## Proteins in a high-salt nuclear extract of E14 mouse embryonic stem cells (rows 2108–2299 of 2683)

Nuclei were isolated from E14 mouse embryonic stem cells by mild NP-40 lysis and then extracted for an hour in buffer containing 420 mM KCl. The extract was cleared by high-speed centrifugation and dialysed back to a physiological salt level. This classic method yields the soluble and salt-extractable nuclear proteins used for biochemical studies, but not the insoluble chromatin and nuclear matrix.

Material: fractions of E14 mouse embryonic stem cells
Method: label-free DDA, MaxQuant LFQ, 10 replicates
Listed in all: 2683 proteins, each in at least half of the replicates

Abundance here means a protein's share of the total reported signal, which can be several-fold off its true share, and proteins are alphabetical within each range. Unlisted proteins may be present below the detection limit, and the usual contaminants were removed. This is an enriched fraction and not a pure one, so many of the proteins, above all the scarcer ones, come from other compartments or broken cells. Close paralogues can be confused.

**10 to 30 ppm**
gene_name	protein_name	known_location
Aarsd1	Alanyl-tRNA editing protein Aarsd1	cytoplasm
Acat2	Acetyl-CoA acetyltransferase, cytosolic	cytoplasm and cytosol
Acsf2	Medium-chain acyl-CoA ligase ACSF2, mitochondrial	mitochondrion
Agps	Alkyldihydroxyacetonephosphate synthase, peroxisomal	peroxisome
Ap1m1	AP-1 complex subunit mu-1	Golgi and cytoplasmic vesicle
Arhgap5	Rho GTPase-activating protein 5	cytoplasm and cell membrane
Asf1a	Histone chaperone ASF1A	nucleus and chromosome
Atp1b3	Sodium/potassium-transporting ATPase subunit beta-3	apical cell membrane and basolateral cell membrane
Atp5f1d	ATP synthase F(1) complex subunit delta, mitochondrial	mitochondrion
Atp5me	ATP synthase F(0) complex subunit e, mitochondrial	mitochondrion
Atp5mf	ATP synthase F(0) complex subunit f, mitochondrial	mitochondrion
Atp5mg	ATP synthase F(0) complex subunit g, mitochondrial	mitochondrion
Atp5mk	ATP synthase F(0) complex subunit k, mitochondrial	mitochondrion
Blm	RecQ-like DNA helicase BLM	nucleus
Brms1l	Breast cancer metastasis-suppressor 1-like protein	nucleus
Camsap3	Calmodulin-regulated spectrin-associated protein 3	cytoplasm and cytoskeleton
Carm1	Histone-arginine methyltransferase CARM1	nucleus and cytoplasm
Carnmt1	Carnosine N-methyltransferase	cytoplasm and cytosol
Chmp2a	Charged multivesicular body protein 2a	late endosome membrane and cytoplasm
Chordc1	Cysteine and histidine-rich domain-containing protein 1	
Cks1b	Cyclin-dependent kinases regulatory subunit 1	
Clns1a	Methylosome subunit pICln	cytoplasm and cytosol
Cluh	Clustered mitochondria protein homolog	cytoplasm and cytoplasmic granule
Cndp2	Cytosolic non-specific dipeptidase	cytoplasm
Cnot2	CCR4-NOT transcription complex subunit 2	cytoplasm and nucleus
Cotl1	Coactosin-like protein	cytoplasm and cytoskeleton
Cox5b	Cytochrome c oxidase subunit 5B, mitochondrial	mitochondrion
Crmp1	Dihydropyrimidinase-related protein 1	cytoplasm and cytoskeleton
Cryz	Quinone oxidoreductase	cytoplasm
Csnk1e	Casein kinase I isoform epsilon	cytoplasm and nucleus
Ctc1	CST complex subunit CTC1	nucleus and chromosome
Cth	Cystathionine gamma-lyase	cytoplasm
Cwf19l2	CWF19-like protein 2	
Cyrib	CYFIP-related Rac1 interactor B	membrane and mitochondrion
Dcp1a	mRNA-decapping enzyme 1A	cytoplasm and p-body
Dcun1d5	DCN1-like protein 5	nucleus and cytoplasm
Ddx54	ATP-dependent RNA helicase DDX54	nucleus and nucleolus
Dmrt1	Doublesex- and mab-3-related transcription factor 1	nucleus
Dppa4	Developmental pluripotency-associated protein 4	nucleus
Dppa5a	Developmental pluripotency-associated protein 5A	cytoplasm
Dpysl2	Dihydropyrimidinase-related protein 2	cytoplasm and cytosol
Dtd1	D-aminoacyl-tRNA deacylase 1	nucleus and cytoplasm
Ehmt1	Histone-lysine N-methyltransferase EHMT1	nucleus and chromosome
Emb	Embigin	cell membrane and synapse
Emc8	ER membrane protein complex subunit 8	endoplasmic reticulum
Epcam	Epithelial cell adhesion molecule	lateral cell membrane and cell junction
Ephx2	Bifunctional epoxide hydrolase 2	cytoplasm and peroxisome
Epn2	Epsin-2	cytoplasm
Erlin2	Erlin-2	endoplasmic reticulum
Esd	S-formylglutathione hydrolase	cytoplasm and cytoplasmic vesicle
Exoc1	Exocyst complex component 1	midbody and midbody ring
Fabp5	Fatty acid-binding protein 5	cytoplasm and nucleus
Faf2	FAS-associated factor 2	cytoplasm and lipid droplet
Far1	Fatty acyl-CoA reductase 1	peroxisome
Foxp1	Forkhead box protein P1	nucleus
Foxp4	Forkhead box protein P4	nucleus
Gcdh	Glutaryl-CoA dehydrogenase, mitochondrial	mitochondrion
Gmfb	Glia maturation factor beta	
Golga2	Golgin subfamily A member 2	Golgi and endoplasmic reticulum
Grb7	Growth factor receptor-bound protein 7	cytoplasm and cell projection
Grn	Progranulin	secreted and lysosome
Gsk3a	Glycogen synthase kinase-3 alpha	
Gtf2b	Transcription initiation factor IIB	nucleus and chromosome
Haus4	HAUS augmin-like complex subunit 4	cytoplasm and cytoskeleton
Heatr3	HEAT repeat-containing protein 3	
Helz	Probable helicase with zinc finger domain	nucleus
Hgs	Hepatocyte growth factor-regulated tyrosine kinase substrate	cytoplasm and early endosome membrane
Hypk	Huntingtin-interacting protein K	nucleus and cytoplasm
Idh1	Isocitrate dehydrogenase [NADP] cytoplasmic	cytoplasm and cytosol
Idi1	Isopentenyl-diphosphate Delta-isomerase 1	peroxisome
Igf2r	Cation-independent mannose-6-phosphate receptor	Golgi and endosome membrane
Ino80b	INO80 complex subunit B	nucleus and nucleolus
Ipo4	Importin-4	cytoplasm and nucleus
Isyna1	Inositol-3-phosphate synthase 1	cytoplasm
Itch	E3 ubiquitin-protein ligase Itchy	cell membrane and cytoplasm
Itpa	Inosine triphosphate pyrophosphatase	cytoplasm
Jpt1	Jupiter microtubule associated homolog 1	nucleus and cytoplasm
Kansl3	KAT8 regulatory NSL complex subunit 3	nucleus and mitochondrion
Kctd5	BTB/POZ domain-containing protein KCTD5	cytoplasm and cytosol
Kdm2b	Lysine-specific demethylase 2B	nucleus and nucleolus
Khdc4	KH homology domain-containing protein 4	nucleus and cytoplasm
Klhl13	Kelch-like protein 13	
Kri1	Protein KRI1 homolog	
Krr1	KRR1 small subunit processome component homolog	nucleus and nucleolus
Lama5	Laminin subunit alpha-5	secreted and extracellular space
Lamp1	Lysosome-associated membrane glycoprotein 1	lysosome and endosome membrane
Lsm14b	Protein LSM14 homolog B	cytoplasm and cytoplasmic ribonucleoprotein granule
Lta4h	Leukotriene A-4 hydrolase	cytoplasm
Luzp1	Leucine zipper protein 1	cytoplasm and cytoskeleton
Lypla1	Acyl-protein thioesterase 1	cytoplasm and cell membrane
Mad2l1bp	MAD2L1-binding protein	nucleus and nucleoplasm
Map2k1	Dual specificity mitogen-activated protein kinase kinase 1	cytoplasm and cytoskeleton
Map2k3	Dual specificity mitogen-activated protein kinase kinase 3	
Mcmbp	Mini-chromosome maintenance complex-binding protein	nucleus
Med12	Mediator of RNA polymerase II transcription subunit 12	nucleus
Med15	Mediator of RNA polymerase II transcription subunit 15	cytoplasm and nucleus
Med29	Mediator of RNA polymerase II transcription subunit 29	nucleus
Mphosph6	M-phase phosphoprotein 6	nucleus and nucleolus
Mrpl11	Large ribosomal subunit protein uL11m	mitochondrion
Mrpl22	Large ribosomal subunit protein uL22m	mitochondrion
Mrpl28	Large ribosomal subunit protein bL28m	mitochondrion
Mrpl37	Large ribosomal subunit protein mL37	mitochondrion
Mrpl38	Large ribosomal subunit protein mL38	mitochondrion
Mrpl44	Large ribosomal subunit protein mL44	mitochondrion
Mrpl58	Large ribosomal subunit protein mL62	mitochondrion
Mrps17	Small ribosomal subunit protein uS17m	mitochondrion
Mrps5	Small ribosomal subunit protein uS5m	mitochondrion
Msantd2	Myb/SANT-like DNA-binding domain-containing protein 2	
Mtch2	Mitochondrial carrier homolog 2	mitochondrion
Myadm	Myeloid-associated differentiation marker	membrane
Nadk2	NAD kinase 2, mitochondrial	mitochondrion
Nans	N-acetylneuraminate-9-phosphate synthase	cytoplasm
Napg	Gamma-soluble NSF attachment protein	membrane and Golgi
Ncapd3	Condensin-2 complex subunit D3	nucleus
Ndufv2	NADH dehydrogenase [ubiquinone] flavoprotein 2, mitochondrial	mitochondrion
Necap1	Adaptin ear-binding coat-associated protein 1	cytoplasmic vesicle and clathrin-coated vesicle membrane
Npc2	NPC intracellular cholesterol transporter 2	secreted and endoplasmic reticulum
Otub1	Ubiquitin thioesterase OTUB1	cytoplasm
Otud6b	Deubiquitinase OTUD6B	
Oxct1	Succinyl-CoA:3-ketoacid coenzyme A transferase 1, mitochondrial	mitochondrion
Oxsr1	Serine/threonine-protein kinase OSR1	cytoplasm
Parp2	Poly [ADP-ribose] polymerase 2	nucleus and chromosome
Pdcd2	Programmed cell death protein 2	nucleus
Pdcd2l	Programmed cell death protein 2-like	
Pdhx	Pyruvate dehydrogenase protein X component, mitochondrial	mitochondrion
Pdzd11	PDZ domain-containing protein 11	cytoplasm and cell junction
Pfdn5	Prefoldin subunit 5	nucleus
Pgrmc1	Membrane-associated progesterone receptor component 1	microsome membrane and endoplasmic reticulum
Phf10	PHD finger protein 10	nucleus
Pipox	Peroxisomal sarcosine oxidase	peroxisome
Pitpnb	Phosphatidylinositol transfer protein beta isoform	Golgi and endoplasmic reticulum
Poglut2	Protein O-glucosyltransferase 2	endoplasmic reticulum
Pole2	DNA polymerase epsilon subunit 2	nucleus
Polr2i	DNA-directed RNA polymerase II subunit RPB9	nucleus and nucleolus
Polrmt	DNA-directed RNA polymerase, mitochondrial	mitochondrion
Ppm1a	Protein phosphatase 1A	nucleus and cytoplasm
Ppp4c	Serine/threonine-protein phosphatase 4 catalytic subunit	cytoplasm and nucleus
Prdx5	Peroxiredoxin-5, mitochondrial	mitochondrion and cytoplasm
Prkci	Protein kinase C iota type	cytoplasm and membrane
Prkrip1	PRKR-interacting protein 1	nucleus and nucleolus
Prmt3	Protein arginine N-methyltransferase 3	cytoplasm and cytosol
Pwp1	Periodic tryptophan protein 1 homolog	nucleus and nucleolus
Rab18	Ras-related protein Rab-18	endoplasmic reticulum and Golgi
Rab1b	Ras-related protein Rab-1B	cytoplasm and membrane
Rab35	Ras-related protein Rab-35	cell membrane and membrane
Rars2	Probable arginine--tRNA ligase, mitochondrial	mitochondrion
Rmi1	RecQ-mediated genome instability protein 1	nucleus
Rrm2	Ribonucleoside-diphosphate reductase subunit M2	cytoplasm and nucleus
RtcA	RNA 3'-terminal phosphate cyclase	nucleus and nucleoplasm
Rtf1	RNA polymerase-associated protein RTF1 homolog	nucleus and nucleoplasm
Sdad1	Protein SDA1 homolog	nucleus and nucleolus
Sdhb	Succinate dehydrogenase [ubiquinone] iron-sulfur subunit, mitochondrial	mitochondrion
Setd3	Actin-histidine N-methyltransferase	cytoplasm and nucleus
Sh3gl1	Endophilin-A2	cytoplasm and early endosome membrane
Slc25a13	Electrogenic aspartate/glutamate antiporter SLC25A13, mitochondrial	mitochondrion
Slc29a1	Equilibrative nucleoside transporter 1	basolateral cell membrane and apical cell membrane
Slx9	Ribosome biogenesis protein SLX9 homolog	nucleus and nucleolus
Sms	Spermine synthase	
Snrnp27	U4/U6.U5 small nuclear ribonucleoprotein 27 kDa protein	nucleus
Sorbs1	Sorbin and SH3 domain-containing protein 1	cell junction and adherens junction
Spag7	Sperm-associated antigen 7	nucleus
Spc25	Kinetochore protein Spc25	nucleus and chromosome
Sqstm1	Sequestosome-1	cytoplasmic vesicle and autophagosome
Steep1	STING ER exit protein	cytoplasm and endoplasmic reticulum
Stoml2	Stomatin-like protein 2, mitochondrial	cell membrane and mitochondrion
Sumo3	Small ubiquitin-related modifier 3	cytoplasm and nucleus
Tacc3	Transforming acidic coiled-coil-containing protein 3	cytoplasm and cytoskeleton
Taf8	Transcription initiation factor TFIID subunit 8	nucleus and cytoplasm
Tagln3	Transgelin-3	
Tax1bp3	Tax1-binding protein 3	cytoplasm and nucleus
Tbl1xr1	F-box-like/WD repeat-containing protein TBL1XR1	nucleus
Tbrg1	Transforming growth factor beta regulator 1	nucleus
Tcf7l1	Transcription factor 7-like 1	nucleus
Terf2	Telomeric repeat-binding factor 2	nucleus and chromosome
Tia1	Cytotoxic granule associated RNA binding protein TIA1	nucleus and cytoplasm
Tm9sf4	Transmembrane 9 superfamily member 4	membrane and Golgi
Tmem165	Putative divalent cation/proton antiporter TMEM165	Golgi
Trnt1	CCA tRNA nucleotidyltransferase 1, mitochondrial	mitochondrion and cytoplasm
Txndc12	Thioredoxin domain-containing protein 12	endoplasmic reticulum
Uchl3/Uchl4	Ubiquitin carboxyl-terminal hydrolase isozyme L3	cytoplasm
Uri1	Unconventional prefoldin RPB5 interactor	nucleus and cytoplasm
Utp3	Something about silencing protein 10	nucleus and nucleolus
Vdac3	Non-selective voltage-gated ion channel VDAC3	mitochondrion and membrane
Vps4b	Vacuolar protein sorting-associated protein 4B	late endosome membrane
Vwa5a	von Willebrand factor A domain-containing protein 5A	
Wdr70	WD repeat-containing protein 70	
Wdr74	WD repeat-containing protein 74	nucleus and nucleolus
Wrap53	Telomerase Cajal body protein 1	nucleus and cajal body
Yeats2	YEATS domain-containing protein 2	nucleus
Zmat3	Zinc finger matrin-type protein 3	nucleus and nucleolus
Znf593	Zinc finger protein 593	nucleus and nucleolus
Zwint	Outer kinetochore KNL1 complex subunit ZWINT	nucleus and chromosome